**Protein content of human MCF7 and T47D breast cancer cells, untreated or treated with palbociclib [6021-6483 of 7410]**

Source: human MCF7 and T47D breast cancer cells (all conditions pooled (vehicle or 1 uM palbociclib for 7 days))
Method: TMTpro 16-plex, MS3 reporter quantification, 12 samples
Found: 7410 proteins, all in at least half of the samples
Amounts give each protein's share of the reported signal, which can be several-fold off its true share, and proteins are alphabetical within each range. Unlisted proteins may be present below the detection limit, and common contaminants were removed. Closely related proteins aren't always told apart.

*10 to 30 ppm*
gene_name,accession,protein_name
ABI2,Q9NYB9,Abl interactor 2
ACD,Q96AP0,Adrenocortical dysplasia protein homolog
ADGRE5,P48960,Adhesion G protein-coupled receptor E5
AKR1C3,P42330,Aldo-keto reductase family 1 member C3
ALAS1,P13196,"5-aminolevulinate synthase, non-specific, mitochondrial"
ALDH1L2,Q3SY69,Mitochondrial 10-formyltetrahydrofolate dehydrogenase
ANKRD34A,Q69YU3,Ankyrin repeat domain-containing protein 34A
ARL6IP6,Q8N6S5,ADP-ribosylation factor-like protein 6-interacting protein 6
BAHD1,Q8TBE0,Bromo adjacent homology domain-containing 1 protein
BCL9,O00512,B-cell CLL/lymphoma 9 protein
BLOC1S2,Q6QNY1,Biogenesis of lysosome-related organelles complex 1 subunit 2
BTD,P43251,Biotinidase
CACFD1,Q9UGQ2,Calcium channel flower homolog
CACTIN,Q8WUQ7,Splicing factor Cactin
CALCOCO1,Q9P1Z2,Calcium-binding and coiled-coil domain-containing protein 1
CAMK2G,Q13555,Calcium/calmodulin-dependent protein kinase type II subunit gamma
CASP3,P42574,Caspase-3
CD82,P27701,CD82 antigen
CDIPT,O14735,CDP-diacylglycerol--inositol 3-phosphatidyltransferase
CENPU,Q71F23,Centromere protein U
CEP41,Q9BYV8,Centrosomal protein of 41 kDa
CEP44,Q9C0F1,Centrosomal protein of 44 kDa
CHCHD6,Q9BRQ6,MICOS complex subunit MIC25
CHPF2,Q9P2E5,Chondroitin sulfate glucuronyltransferase
CHPT1,Q8WUD6,Cholinephosphotransferase 1
CHURC1,Q8WUH1,Protein Churchill
CIAO2B,Q9Y3D0,Cytosolic iron-sulfur assembly component 2B
CINP,Q9BW66,Cyclin-dependent kinase 2-interacting protein
CLDN1,O95832,Claudin-1
COPRS,Q9NQ92,Coordinator of PRMT5 and differentiation stimulator
COQ10B,Q9H8M1,"Coenzyme Q-binding protein COQ10 homolog B, mitochondrial"
CSPP1,Q1MSJ5,Centrosome and spindle pole-associated protein 1
CTU1,Q7Z7A3,Cytoplasmic tRNA 2-thiolation protein 1
CXXC5,Q7LFL8,CXXC-type zinc finger protein 5
DHX34,Q14147,Probable ATP-dependent RNA helicase DHX34
DIAPH3,Q9NSV4,Protein diaphanous homolog 3
DMXL1,Q9Y485,DmX-like protein 1
DPY19L3,Q6ZPD9,Protein C-mannosyl-transferase DPY19L3
DSC2,Q02487,Desmocollin-2
DSN1,Q9H410,Kinetochore-associated protein DSN1 homolog
DYNC2LI1,Q8TCX1,Cytoplasmic dynein 2 light intermediate chain 1
ENOSF1,Q7L5Y1,Mitochondrial enolase superfamily member 1
EOGT,Q5NDL2,EGF domain-specific O-linked N-acetylglucosamine transferase
ERF,P50548,ETS domain-containing transcription factor ERF
ESPN,B1AK53,Espin
ETNK1,Q9HBU6,Ethanolamine kinase 1
FAM210B,Q96KR6,"Protein FAM210B, mitochondrial"
FAM83D,Q9H4H8,Protein FAM83D
FBH1,Q8NFZ0,F-box DNA helicase 1
FBXL8,Q96CD0,F-box/LRR-repeat protein 8
FBXO2,Q9UK22,F-box only protein 2
FDX1,P10109,"Adrenodoxin, mitochondrial"
FER,P16591,Tyrosine-protein kinase Fer
GDPD1,Q8N9F7,Lysophospholipase D GDPD1
GON7,Q9BXV9,EKC/KEOPS complex subunit GON7
GORAB,Q5T7V8,RAB6-interacting golgin
GTPBP2,Q9BX10,GTP-binding protein 2
HCK,P08631,Tyrosine-protein kinase HCK
HMMR,O75330,Hyaluronan mediated motility receptor
HOMER1,Q86YM7,Homer protein homolog 1
HSD3B7,Q9H2F3,3 beta-hydroxysteroid dehydrogenase type 7
ID1,P41134,DNA-binding protein inhibitor ID-1
ING1,Q9UK53,Inhibitor of growth protein 1
KAT6B,Q8WYB5,Histone acetyltransferase KAT6B
KIF1B,O60333,Kinesin-like protein KIF1B
KMT2B,Q9UMN6,Histone-lysine N-methyltransferase 2B
L3MBTL2,Q969R5,Lethal(3)malignant brain tumor-like protein 2
LPCAT4,Q643R3,Lysophospholipid acyltransferase LPCAT4
LSM1,O15116,U6 snRNA-associated Sm-like protein LSm1
LTBR,P36941,Tumor necrosis factor receptor superfamily member 3
MAF1,Q9H063,Repressor of RNA polymerase III transcription MAF1 homolog
MAGEA3,P43357,Melanoma-associated antigen 3
MAML1,Q92585,Mastermind-like protein 1
MAPK7,Q13164,Mitogen-activated protein kinase 7
MARVELD3,Q96A59,MARVEL domain-containing protein 3
MGRN1,O60291,E3 ubiquitin-protein ligase MGRN1
MRGBP,Q9NV56,MRG/MORF4L-binding protein
MRM1,Q6IN84,"rRNA methyltransferase 1, mitochondrial"
MRPL23,Q16540,Large ribosomal subunit protein uL23m
MSL1,Q68DK7,Male-specific lethal 1 homolog
MSRB2,Q9Y3D2,"Methionine-R-sulfoxide reductase B2, mitochondrial"
MUC2,Q02817,Mucin-2
MX2,P20592,Interferon-induced GTP-binding protein Mx2
MYORG,Q6NSJ0,Myogenesis-regulating glycosidase
N4BP1,O75113,NEDD4-binding protein 1
NACC2,Q96BF6,Nucleus accumbens-associated protein 2
NAT14,Q8WUY8,Probable N-acetyltransferase 14
NCKAP5L,Q9HCH0,Nck-associated protein 5-like
NGRN,Q9NPE2,Neugrin
NISCH,Q9Y2I1,Nischarin
NME6,O75414,Nucleoside diphosphate kinase 6
NOCT,Q9UK39,Nocturnin
NOL12,Q9UGY1,Nucleolar protein 12
NPRL3,Q12980,GATOR1 complex protein NPRL3
NR2F6,P10588,Nuclear receptor subfamily 2 group F member 6
NRBP2,Q9NSY0,Nuclear receptor-binding protein 2
NTHL1,P78549,Endonuclease III-like protein 1
NUDT8,Q8WV74,Mitochondrial coenzyme A diphosphatase NUDT8
OLFM1,Q99784,Noelin
ORAI2,Q96SN7,Protein orai-2
PANX1,Q96RD7,Pannexin-1
PCDH1,Q08174,Protocadherin-1
PCGF3,Q3KNV8,Polycomb group RING finger protein 3
PDK2,Q15119,"[Pyruvate dehydrogenase (acetyl-transferring)] kinase isozyme 2, mitochondrial"
PIGM,Q9H3S5,"GPI alpha-1,4-mannosyltransferase I, catalytic subunit"
PLIN2,Q99541,Perilipin-2
PLXNB1,O43157,Plexin-B1
PNPLA4,P41247,Patatin-like phospholipase domain-containing protein 4
POGK,Q9P215,Pogo transposable element with KRAB domain
POGLUT2,Q6UW63,Protein O-glucosyltransferase 2
POMGNT1,Q8WZA1,"Protein O-linked-mannose beta-1,2-N-acetylglucosaminyltransferase 1"
POMGNT2,Q8NAT1,"Protein O-linked-mannose beta-1,4-N-acetylglucosaminyltransferase 2"
POT1,Q9NUX5,Protection of telomeres protein 1
PPCDC,Q96CD2,Phosphopantothenoylcysteine decarboxylase
PPP1R9A,Q9ULJ8,Neurabin-1
PRKACB,P22694,cAMP-dependent protein kinase catalytic subunit beta
PRKCA,P17252,Protein kinase C alpha type
PRLR,P16471,Prolactin receptor
PTDSS2,Q9BVG9,Phosphatidylserine synthase 2
PYROXD2,Q8N2H3,Pyridine nucleotide-disulfide oxidoreductase domain-containing protein 2
RAB11B,Q15907,Ras-related protein Rab-11B
RAB3IP,Q96QF0,Rab-3A-interacting protein
RAB6B,Q9NRW1,Ras-related protein Rab-6B
RAD17,O75943,Cell cycle checkpoint protein RAD17
RBM7,Q9Y580,RNA-binding protein 7
RNF170,Q96K19,E3 ubiquitin-protein ligase RNF170
RSAD1,Q9HA92,"Radical S-adenosyl methionine domain-containing protein 1, mitochondrial"
SC5D,O75845,Lathosterol oxidase
SH3BGRL2,Q9UJC5,SH3 domain-binding glutamic acid-rich-like protein 2
SH3BP5,O60239,SH3 domain-binding protein 5
SIDT2,Q8NBJ9,SID1 transmembrane family member 2
SIRT3,Q9NTG7,"NAD-dependent protein deacetylase sirtuin-3, mitochondrial"
SLC11A2,P49281,Natural resistance-associated macrophage protein 2
SLC25A17,O43808,Peroxisomal membrane protein PMP34
SLC25A18,Q9H1K4,Mitochondrial glutamate carrier 2
SMAD4,Q13485,Mothers against decapentaplegic homolog 4
SMAD5,Q99717,Mothers against decapentaplegic homolog 5
SMIM7,Q9BQ49,Small integral membrane protein 7
SPATA33,Q96N06,Spermatogenesis-associated protein 33
SRGAP3,O43295,SLIT-ROBO Rho GTPase-activating protein 3
SSBP4,Q9BWG4,Single-stranded DNA-binding protein 4
STARD7,Q9NQZ5,"StAR-related lipid transfer protein 7, mitochondrial"
SUPT7L,O94864,STAGA complex 65 subunit gamma
SYF2,O95926,Pre-mRNA-splicing factor SYF2
SYNE3,Q6ZMZ3,Nesprin-3
TADA2B,Q86TJ2,Transcriptional adapter 2-beta
TARS3,A2RTX5,"Threonine--tRNA ligase 2, cytoplasmic"
TBL1X,O60907,F-box-like/WD repeat-containing protein TBL1X
TCHP,Q9BT92,Trichoplein keratin filament-binding protein
TGFB3,P10600,Transforming growth factor beta-3 proprotein
TMEM179B,Q7Z7N9,Transmembrane protein 179B
TMEM184A,Q6ZMB5,Transmembrane protein 184A
TNK1,Q13470,Non-receptor tyrosine-protein kinase TNK1
TNS1,Q9HBL0,Tensin-1
TRIM13,O60858,E3 ubiquitin-protein ligase TRIM13
TRIM5,Q9C035,Tripartite motif-containing protein 5
TTC13,Q8NBP0,Tetratricopeptide repeat protein 13
TTC28,Q96AY4,Tetratricopeptide repeat protein 28
TTN,Q8WZ42,Titin
TUSC1,Q2TAM9,Tumor suppressor candidate gene 1 protein
UBE2B,P63146,Ubiquitin-conjugating enzyme E2 B
UBE2L6,O14933,Ubiquitin/ISG15-conjugating enzyme E2 L6
UBN2,Q6ZU65,Ubinuclein-2
VEPH1,Q14D04,Ventricular zone-expressed PH domain-containing protein homolog 1
VPS72,Q15906,Vacuolar protein sorting-associated protein 72 homolog
WDR59,Q6PJI9,GATOR2 complex protein WDR59
WDSUB1,Q8N9V3,"WD repeat, SAM and U-box domain-containing protein 1"
WRAP53,Q9BUR4,Telomerase Cajal body protein 1
XYLB,O75191,Xylulose kinase
ZC3H12A,Q5D1E8,Endoribonuclease ZC3H12A
ZC3H8,Q8N5P1,Zinc finger CCCH domain-containing protein 8
ZFYVE27,Q5T4F4,Protrudin
ZNF444,Q8N0Y2,Zinc finger protein 444
ZNF462,Q96JM2,Zinc finger protein 462
ZRSR2,Q15696,U2 small nuclear ribonucleoprotein auxiliary factor 35 kDa subunit-related protein 2

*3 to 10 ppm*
symbol,accession,description
ABHD13,Q7L211,Protein ABHD13
ABRAXAS1,Q6UWZ7,BRCA1-A complex subunit Abraxas 1
ACAD11,Q709F0,Acyl-CoA dehydrogenase family member 11
ACAP3,Q96P50,"Arf-GAP with coiled-coil, ANK repeat and PH domain-containing protein 3"
ACVR1B,P36896,Activin receptor type-1B
ADARB1,P78563,Double-stranded RNA-specific editase 1
ADIPOR1,Q96A54,Adiponectin receptor protein 1
AKR1B10,O60218,Aldo-keto reductase family 1 member B10
ALG3,Q92685,"Dol-P-Man:Man(5)GlcNAc(2)-PP-Dol alpha-1,3-mannosyltransferase"
ALKBH7,Q9BT30,"Alpha-ketoglutarate-dependent dioxygenase alkB homolog 7, mitochondrial"
ANKRD26,Q9UPS8,Ankyrin repeat domain-containing protein 26
ANKRD35,Q8N283,Ankyrin repeat domain-containing protein 35
APH1A,Q96BI3,Gamma-secretase subunit APH-1A
ARSB,P15848,Arylsulfatase B
ATN1,P54259,Atrophin-1
ATP11A,P98196,Phospholipid-transporting ATPase IH
ATP9B,O43861,Probable phospholipid-transporting ATPase IIB
AUTS2,Q8WXX7,Autism susceptibility gene 2 protein
AXIN1,O15169,Axin-1
BCOR,Q6W2J9,BCL-6 corepressor
BLZF1,Q9H2G9,Golgin-45
BRD1,O95696,Bromodomain-containing protein 1
BRD9,Q9H8M2,Bromodomain-containing protein 9
BRMS1,Q9HCU9,Breast cancer metastasis-suppressor 1
BSCL2,Q96G97,Seipin
C11orf52,Q96A22,Uncharacterized protein C11orf52
C1orf174,Q8IYL3,UPF0688 protein C1orf174
C6orf47,O95873,Uncharacterized protein C6orf47
CA8,P35219,Carbonic anhydrase-related protein
CACNB3,P54284,Voltage-dependent L-type calcium channel subunit beta-3
CCDC167,Q9P0B6,Coiled-coil domain-containing protein 167
CCNC,P24863,Cyclin-C
CDC42EP1,Q00587,Cdc42 effector protein 1
CDK11B,P21127,Cyclin-dependent kinase 11B
CDK18,Q07002,Cyclin-dependent kinase 18
CDKN1A,P38936,Cyclin-dependent kinase inhibitor 1
CELSR1,Q9NYQ6,Cadherin EGF LAG seven-pass G-type receptor 1
CEMIP2,Q9UHN6,Cell surface hyaluronidase CEMIP2
CEPT1,Q9Y6K0,Choline/ethanolaminephosphotransferase 1
CHD7,Q9P2D1,Chromodomain-helicase-DNA-binding protein 7
CHFR,Q96EP1,E3 ubiquitin-protein ligase CHFR
CLEC2B,Q92478,C-type lectin domain family 2 member B
CLK1,P49759,Dual specificity protein kinase CLK1
CMPK2,Q5EBM0,"UMP-CMP kinase 2, mitochondrial"
CNTROB,Q8N137,Centrobin
COL5A1,P20908,Collagen alpha-1(V) chain
COL9A3,Q14050,Collagen alpha-3(IX) chain
COQ7,Q99807,"NADPH-dependent 3-demethoxyubiquinone 3-hydroxylase, mitochondrial"
CRACR2A,Q9BSW2,EF-hand calcium-binding domain-containing protein 4B
CRTC1,Q6UUV9,CREB-regulated transcription coactivator 1
CSNK1G2,P78368,Casein kinase I isoform gamma-2
CTU2,Q2VPK5,Cytoplasmic tRNA 2-thiolation protein 2
CWC25,Q9NXE8,Pre-mRNA-splicing factor CWC25 homolog
CYP2S1,Q96SQ9,Cytochrome P450 2S1
CYP4F11,Q9HBI6,Cytochrome P450 4F11
DAP,P51397,Death-associated protein 1
DCAF12,Q5T6F0,DDB1- and CUL4-associated factor 12
DCAKD,Q8WVC6,Dephospho-CoA kinase domain-containing protein
DCUN1D3,Q8IWE4,DCN1-like protein 3
DDHD2,O94830,Triacylglycerol hydrolase DDHD2
DEF6,Q9H4E7,Differentially expressed in FDCP 6 homolog
DENND10,Q8TCE6,DENN domain-containing protein 10
DENND11,A4D1U4,DENN domain-containing protein 11
DGKE,P52429,Diacylglycerol kinase epsilon
DIP2C,Q9Y2E4,Disco-interacting protein 2 homolog C
DNAJB4,Q9UDY4,DnaJ homolog subfamily B member 4
DNAJC30,Q96LL9,"DnaJ homolog subfamily C member 30, mitochondrial"
DOCK11,Q5JSL3,Dedicator of cytokinesis protein 11
DOCK8,Q8NF50,Dedicator of cytokinesis protein 8
DOK1,Q99704,Docking protein 1
DOP1A,Q5JWR5,Protein DOP1A
DPCD,Q9BVM2,Protein DPCD
DRAM2,Q6UX65,DNA damage-regulated autophagy modulator protein 2
ECSIT,Q9BQ95,"Evolutionarily conserved signaling intermediate in Toll pathway, mitochondrial"
EIF5A2,Q9GZV4,Eukaryotic translation initiation factor 5A-2
ENGASE,Q8NFI3,Cytosolic endo-beta-N-acetylglucosaminidase
ENTPD4,Q9Y227,Ectonucleoside triphosphate diphosphohydrolase 4
ERCC6,Q03468,DNA excision repair protein ERCC-6
ESPL1,Q14674,Separin
EXOG,Q9Y2C4,"Nuclease EXOG, mitochondrial"
FAM110C,Q1W6H9,Protein FAM110C
FAM185A,Q8N0U4,Protein FAM185A
FAT1,Q14517,Protocadherin Fat 1
FBXL12,Q9NXK8,F-box/LRR-repeat protein 12
FBXL15,Q9H469,F-box/LRR-repeat protein 15
FBXO45,P0C2W1,F-box/SPRY domain-containing protein 1
FGFR1OP2,Q9NVK5,FGFR1 oncogene partner 2
FNTB,P49356,Protein farnesyltransferase subunit beta
FOXJ3,Q9UPW0,Forkhead box protein J3
FPGT,O14772,Fucose-1-phosphate guanylyltransferase
FRK,P42685,Tyrosine-protein kinase FRK
GET1,O00258,Guided entry of tail-anchored proteins factor 1
GGNBP2,Q9H3C7,Gametogenetin-binding protein 2
GGT1,P19440,Glutathione hydrolase 1 proenzyme
GGT7,Q9UJ14,Glutathione hydrolase 7
GLIPR2,Q9H4G4,Golgi-associated plant pathogenesis-related protein 1
GPS2,Q13227,G protein pathway suppressor 2
GRAMD1A,Q96CP6,Protein Aster-A
GTF2H1,P32780,General transcription factor IIH subunit 1
HAUS5,O94927,HAUS augmin-like complex subunit 5
HDAC5,Q9UQL6,Histone deacetylase 5
HFE,Q30201,Hereditary hemochromatosis protein
HOXC10,Q9NYD6,Homeobox protein Hox-C10
HTRA2,O43464,"Serine protease HTRA2, mitochondrial"
HYCC2,Q8IXS8,Hyccin 2
ICOSLG,O75144,ICOS ligand
IFT46,Q9NQC8,Intraflagellar transport protein 46 homolog
IFT52,Q9Y366,Intraflagellar transport protein 52 homolog
IFT56,A0AVF1,Intraflagellar transport protein 56
ING2,Q9H160,Inhibitor of growth protein 2
ING3,Q9NXR8,Inhibitor of growth protein 3
INPP5J,Q15735,"Phosphatidylinositol 4,5-bisphosphate 5-phosphatase A"
IPO8,O15397,Importin-8
ITGA5,P08648,Integrin alpha-5
ITM2B,Q9Y287,Integral membrane protein 2B
ITPR1,Q14643,"Inositol 1,4,5-trisphosphate-gated calcium channel ITPR1"
KALRN,O60229,Kalirin
KAT2A,Q92830,Histone acetyltransferase KAT2A
KDM1B,Q8NB78,Lysine-specific histone demethylase 2
KIF21B,O75037,Kinesin-like protein KIF21B
KLF16,Q9BXK1,Krueppel-like factor 16
KLHL36,Q8N4N3,Kelch-like protein 36
LARGE2,Q8N3Y3,Xylosyl- and glucuronyltransferase LARGE2
LDAF1,Q96B96,Lipid droplet assembly factor 1
LIMCH1,Q9UPQ0,LIM and calponin homology domains-containing protein 1
LONRF2,Q1L5Z9,LON peptidase N-terminal domain and RING finger protein 2
LPGAT1,Q92604,Acyl-CoA:lysophosphatidylglycerol acyltransferase 1
LPIN1,Q14693,Phosphatidate phosphatase LPIN1
LYSMD3,Q7Z3D4,LysM and putative peptidoglycan-binding domain-containing protein 3
MAGEA6,P43360,Melanoma-associated antigen 6
MAP3K11,Q16584,Mitogen-activated protein kinase kinase kinase 11
MAP3K2,Q9Y2U5,Mitogen-activated protein kinase kinase kinase 2
MAPK8,P45983,Mitogen-activated protein kinase 8
MAPKAPK5,Q8IW41,MAP kinase-activated protein kinase 5
MDM2,Q00987,E3 ubiquitin-protein ligase Mdm2
MFSD4B,Q5TF39,Sodium-dependent glucose transporter 1
MIEF1,Q9NQG6,Mitochondrial dynamics protein MIEF1
MINDY1,Q8N5J2,Ubiquitin carboxyl-terminal hydrolase MINDY-1
MINDY3,Q9H8M7,Ubiquitin carboxyl-terminal hydrolase MINDY-3
MIS18BP1,Q6P0N0,Mis18-binding protein 1
MREG,Q8N565,Melanoregulin
MT2A,P02795,Metallothionein-2
MTF2,Q9Y483,Metal-response element-binding transcription factor 2
MTMR3,Q13615,"Phosphatidylinositol-3,5-bisphosphate 3-phosphatase MTMR3"
MTNAP1,Q9BSJ5,Mitochondrial nucleoid-associated protein 1
MTRES1,Q9P0P8,Mitochondrial transcription rescue factor 1
MTSS1,O43312,Protein MTSS 1
NADK,O95544,NAD kinase
NANP,Q8TBE9,N-acylneuraminate-9-phosphatase
NARF,Q9UHQ1,Nuclear prelamin A recognition factor
NBPF9,P0DPF3,NBPF family member NBPF9
NCAPD3,P42695,Condensin-2 complex subunit D3
NCK2,O43639,Cytoplasmic protein NCK2
NCS1,P62166,Neuronal calcium sensor 1
NECAB1,Q8N987,N-terminal EF-hand calcium-binding protein 1
NEIL2,Q969S2,Endonuclease 8-like 2
NFATC2IP,Q8NCF5,NFATC2-interacting protein
NFKBIE,O00221,NF-kappa-B inhibitor epsilon
NQO2,P16083,Ribosyldihydronicotinamide dehydrogenase [quinone]
NRSN2,Q9GZP1,Neurensin-2
NTAN1,Q96AB6,Protein N-terminal asparagine amidohydrolase
NUDT14,O95848,Uridine diphosphate glucose pyrophosphatase NUDT14
NUDT18,Q6ZVK8,8-oxo-dGDP phosphatase NUDT18
OFD1,O75665,Centriole and centriolar satellite protein OFD1
OTULINL,Q9NUU6,Inactive ubiquitin thioesterase OTULINL
PANK1,Q8TE04,Pantothenate kinase 1
PCYOX1L,Q8NBM8,Prenylcysteine oxidase 1-like
PDE6D,O43924,"Retinal rod rhodopsin-sensitive cGMP 3',5'-cyclic phosphodiesterase subunit delta"
PDZRN3,Q9UPQ7,E3 ubiquitin-protein ligase PDZRN3
PHETA1,Q8N4B1,Sesquipedalian-1
PHLPP2,Q6ZVD8,PH domain leucine-rich repeat-containing protein phosphatase 2
PIBF1,Q8WXW3,Progesterone-induced-blocking factor 1
PIGN,O95427,GPI ethanolamine phosphate transferase 1
PLEKHA1,Q9HB21,Pleckstrin homology domain-containing family A member 1
PMF1,Q6P1K2,Polyamine-modulated factor 1
PNPLA2,Q96AD5,Patatin-like phospholipase domain-containing protein 2
PPP2R2D,Q66LE6,Serine/threonine-protein phosphatase 2A 55 kDa regulatory subunit B delta isoform
PRMT9,Q6P2P2,Protein arginine N-methyltransferase 9
PROM2,Q8N271,Prominin-2
PRR11,Q96HE9,Proline-rich protein 11
PSMG4,Q5JS54,Proteasome assembly chaperone 4
PTBP2,Q9UKA9,Polypyrimidine tract-binding protein 2
PTPN18,Q99952,Tyrosine-protein phosphatase non-receptor type 18
PYCARD,Q9ULZ3,Apoptosis-associated speck-like protein containing a CARD
QSER1,Q2KHR3,Glutamine and serine-rich protein 1
RABIF,P47224,Guanine nucleotide exchange factor MSS4
RBFA,Q8N0V3,"Putative ribosome-binding factor A, mitochondrial"
RBL1,P28749,Retinoblastoma-like protein 1
REV3L,O60673,DNA polymerase zeta catalytic subunit
RFXANK,O14593,DNA-binding protein RFXANK
RGS3,P49796,Regulator of G-protein signaling 3
RMI1,Q9H9A7,RecQ-mediated genome instability protein 1
RNF135,Q8IUD6,E3 ubiquitin-protein ligase RNF135
RNF223,E7ERA6,RING finger protein 223
SASS6,Q6UVJ0,Spindle assembly abnormal protein 6 homolog
SCAP,Q12770,Sterol regulatory element-binding protein cleavage-activating protein
SDCBP,O00560,Syntenin-1
SEMA4B,Q9NPR2,Semaphorin-4B
SERPINB8,P50452,Serpin B8
SETD1B,Q9UPS6,Histone-lysine N-methyltransferase SETD1B
SIGIRR,Q6IA17,Single Ig IL-1-related receptor
SIN3B,O75182,Paired amphipathic helix protein Sin3b
SIRT2,Q8IXJ6,NAD-dependent protein deacetylase sirtuin-2
SLC22A5,O76082,Organic cation/carnitine transporter 2
SLC25A15,Q9Y619,Mitochondrial ornithine transporter 1
SLC25A25,Q6KCM7,Mitochondrial adenyl nucleotide antiporter SLC25A25
SLC67A1,Q96BI1,Solute carrier family 67 member A1
SLC7A6OS,Q96CW6,Probable RNA polymerase II nuclear localization protein SLC7A6OS
SLITRK4,Q8IW52,SLIT and NTRK-like protein 4
SMAD3,P84022,Mothers against decapentaplegic homolog 3
SMUG1,Q53HV7,Single-strand selective monofunctional uracil DNA glycosylase
SNX13,Q9Y5W8,Sorting nexin-13
SNX7,Q9UNH6,Sorting nexin-7
SOS2,Q07890,Son of sevenless homolog 2
SPNS1,Q9H2V7,Protein spinster homolog 1
SRXN1,Q9BYN0,Sulfiredoxin-1
SS18L1,O75177,Calcium-responsive transactivator
ST3GAL4,Q11206,"CMP-N-acetylneuraminate-beta-galactosamide-alpha-2,3-sialyltransferase 4"
STC1,P52823,Stanniocalcin-1
STMN3,Q9NZ72,Stathmin-3
STXBP5,Q5T5C0,Syntaxin-binding protein 5
SUFU,Q9UMX1,Suppressor of fused homolog
SUPT20H,Q8NEM7,Transcription factor SPT20 homolog
SYNE4,Q8N205,Nesprin-4
SYNJ1,O43426,Synaptojanin-1
TAPBPL,Q9BX59,Tapasin-related protein
TDP2,O95551,Tyrosyl-DNA phosphodiesterase 2
TECPR2,O15040,Tectonin beta-propeller repeat-containing protein 2
TEP1,Q99973,Telomerase protein component 1
TET2,Q6N021,Methylcytosine dioxygenase TET2
TFDP1,Q14186,Transcription factor Dp-1
TINF2,Q9BSI4,TERF1-interacting nuclear factor 2
TK2,O00142,"Thymidine kinase 2, mitochondrial"
TMEM120B,A0PK00,Transmembrane protein 120B
TMEM126B,Q8IUX1,"Complex I assembly factor TMEM126B, mitochondrial"
TMEM132A,Q24JP5,Transmembrane protein 132A
TMEM168,Q9H0V1,Transmembrane protein 168
TMEM183A,Q8IXX5,Transmembrane protein 183A
TMEM222,Q9H0R3,Transmembrane protein 222
TMEM41A,Q96HV5,Transmembrane protein 41A
TMEM64,Q6YI46,Transmembrane protein 64
TOE1,Q96GM8,Target of EGR1 protein 1
TOR2A,Q5JU69,Torsin-2A
TPRKB,Q9Y3C4,EKC/KEOPS complex subunit TPRKB
TRABD,Q9H4I3,TraB domain-containing protein
TRADD,Q15628,Tumor necrosis factor receptor type 1-associated DEATH domain protein
TRERF1,Q96PN7,Transcriptional-regulating factor 1
TRIT1,Q9H3H1,tRNA dimethylallyltransferase
TRMU,O75648,Mitochondrial tRNA-specific 2-thiouridylase 1
TSTD1,Q8NFU3,Thiosulfate:glutathione sulfurtransferase
TSTD2,Q5T7W7,Thiosulfate sulfurtransferase/rhodanese-like domain-containing protein 2
TTPAL,Q9BTX7,Alpha-tocopherol transfer protein-like
TXNDC11,Q6PKC3,Thioredoxin domain-containing protein 11
TXNRD3,Q86VQ6,Thioredoxin reductase 3
UBE2D1,P51668,Ubiquitin-conjugating enzyme E2 D1
UBE2E2,Q96LR5,Ubiquitin-conjugating enzyme E2 E2
UBTD2,Q8WUN7,Ubiquitin domain-containing protein 2
UNC13B,O14795,Protein unc-13 homolog B
USP1,O94782,Ubiquitin carboxyl-terminal hydrolase 1
USP22,Q9UPT9,Ubiquitin carboxyl-terminal hydrolase 22
USP54,Q70EL1,Ubiquitin carboxyl-terminal hydrolase 54
VAMP5,O95183,Vesicle-associated membrane protein 5
VPS13B,Q7Z7G8,Intermembrane lipid transfer protein VPS13B
WASF3,Q9UPY6,Actin-binding protein WASF3
WASHC2C,Q9Y4E1,WASH complex subunit 2C
WDR45B,Q5MNZ6,WD repeat domain phosphoinositide-interacting protein 3
WDR62,O43379,WD repeat-containing protein 62
WDR83,Q9BRX9,WD repeat domain-containing protein 83
XPR1,Q9UBH6,Solute carrier family 53 member 1
YEATS2,Q9ULM3,YEATS domain-containing protein 2
ZBTB1,Q9Y2K1,Zinc finger and BTB domain-containing protein 1
ZBTB10,Q96DT7,Zinc finger and BTB domain-containing protein 10
ZBTB21,Q9ULJ3,Zinc finger and BTB domain-containing protein 21
ZBTB4,Q9P1Z0,Zinc finger and BTB domain-containing protein 4
ZDHHC17,Q8IUH5,Palmitoyltransferase ZDHHC17
ZDHHC21,Q8IVQ6,Palmitoyltransferase ZDHHC21
ZFAND3,Q9H8U3,AN1-type zinc finger protein 3
ZFP62,Q8NB50,Zinc finger protein 62 homolog
ZMYM1,Q5SVZ6,Zinc finger MYM-type protein 1
ZNF131,P52739,Zinc finger protein 131
ZNF316,A6NFI3,Zinc finger protein 316
ZNF397,Q8NF99,Zinc finger protein 397
ZNF644,Q9H582,Zinc finger protein 644
ZNF738,Q8NE65,Zinc finger protein 738
ZNF8,P17098,Zinc finger protein 8
ZNF93,P35789,Zinc finger protein 93
ZNHIT2,Q9UHR6,Zinc finger HIT domain-containing protein 2
ZSCAN18,Q8TBC5,Zinc finger and SCAN domain-containing protein 18